Plasma lipids in human Alport syndrome compared with healthy controls, positive-ion LC-MS

Plasma from patients with genetically confirmed Alport syndrome, a hereditary kidney disease caused by variants in the type IV collagen genes COL4A3–5, was compared with plasma from healthy volunteers. Patients with autosomal dominant and X-linked forms are combined. Lipids were extracted with methanol/MTBE/chloroform and measured by reversed-phase LC-QTOF in positive ion mode.

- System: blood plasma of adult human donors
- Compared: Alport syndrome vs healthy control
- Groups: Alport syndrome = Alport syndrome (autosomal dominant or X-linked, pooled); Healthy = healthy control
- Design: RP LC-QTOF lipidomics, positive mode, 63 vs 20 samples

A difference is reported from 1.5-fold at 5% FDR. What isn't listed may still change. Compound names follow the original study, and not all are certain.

Of 642 compounds compared, 33 were higher and 1 lower in “Alport syndrome” than in “Healthy”.

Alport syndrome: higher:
name	fold change	same direction in
TG 18:1_16:0_20:2	1.8x	60/63
TG 18:1_18:1_18:1	1.8x	60/63
TG 18:0_18:1_18:2	1.8x	59/63
TG 16:0_18:2_17:0	1.7x	60/63
TG 15:0_18:1_18:1	1.7x	60/63
TG 16:1_17:0_18:1	1.7x	60/63
TG 18:2_16:0_20:1	1.7x	60/63
TG 16:0_16:0_19:2	1.7x	60/63
TG 16:0_17:1_18:1	1.7x	59/63
TG 18:1_17:0_16:2	1.7x	57/63
TG 16:0_17:1_18:2	1.7x	57/63
TG 16:0_17:0_16:1	1.7x	58/63
TG 16:0_16:0_17:1	1.7x	58/63
TG 15:0_16:0_18:1	1.7x	58/63
TG 16:0_18:1_20:1	1.6x	61/63
TG 16:0_18:1_18:1	1.6x	58/63
TG 17:1_17:1_17:1	1.6x	57/63
TG 18:0_18:0_18:2	1.6x	61/63
TG 18:2_16:1_17:0	1.6x	57/63
TG 18:0_18:2_18:0	1.6x	61/63
TG 18:2_15:0_18:1	1.6x	57/63
TG 16:1_18:1_17:1	1.6x	57/63
TG 18:0_18:1_18:1	1.6x	61/63
TG 18:1_18:2_20:0	1.6x	60/63
TG 16:1_18:1_22:1	1.6x	60/63
TG 18:2_20:0_18:2	1.6x	60/63
TG 18:0_20:2_18:3	1.5x	59/63
TG 16:0_17:1_20:1	1.5x	60/63
TG 17:0_17:0_17:1	1.5x	59/63
TG 18:1_18:1_20:2	1.5x	60/63
TG 17:0_18:2_18:2	1.5x	56/63
TG 18:1_18:1_20:3	1.5x	59/63
TG 18:1_20:1_18:2	1.5x	61/63

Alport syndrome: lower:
name	fold change	same direction in
CE 18:3	1.8x	57/63

Almost every lipid that rises is a triacylglycerol, about 1.5 to 1.8 times control levels, while CE 18:3 is lower. Plasma triacylglycerols depend strongly on fasting state, diet and medication, none of which are described here.